== Rhodotorula toruloides Alcohol dehydrogenase (RHTO_03062) ==

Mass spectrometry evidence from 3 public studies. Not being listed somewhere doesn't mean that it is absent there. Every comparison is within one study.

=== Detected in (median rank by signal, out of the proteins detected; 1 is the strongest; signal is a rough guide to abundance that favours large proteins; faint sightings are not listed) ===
cultured cells — rank 190 of 2600 (2 studies, 89 to 290)

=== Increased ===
xylose vs glucose as sole carbon source [Rhodotorula toruloides CBS 14 cells grown in batch bioreactor cultures under nitrogen limitation]: 1.7× (n=3)
120 h stationary phase vs 48 h exponential phase [Rhodotorula toruloides cells grown on xylose in batch bioreactors]: 2.3× (n=3)
168 h late stationary phase vs 48 h exponential phase [Rhodotorula toruloides cells grown on xylose in batch bioreactors]: 2.6× (n=3)
xylose vs glucose as carbon source, exponential phase [Rhodotorula toruloides CCT 7815 cells grown in batch bioreactors in chemically defined mineral medium]: 6.8× (n=2)

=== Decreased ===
adapted strain with 20 mmol/L H2O2 (171 h) vs parental strain without H2O2 (168 h), both in late stationary phase [Rhodotorula toruloides cells grown on xylose in batch bioreactors]: 1.9× (n=3)